== Sus scrofa PDZ domain-containing protein (A0A286ZN89) ==

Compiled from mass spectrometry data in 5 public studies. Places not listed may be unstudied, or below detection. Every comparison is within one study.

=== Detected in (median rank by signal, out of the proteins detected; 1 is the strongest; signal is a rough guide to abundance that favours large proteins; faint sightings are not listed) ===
* heart left ventricle [#1200 of 3500 (1 study)]
* glomerulus [#930 of 1400 (1 study)]
* endometrium [#2500 of 5100 (1 study)]
* kidney [#2000 of 3300 (1 study)]
* pancreas [#3900 of 6000 (1 study)]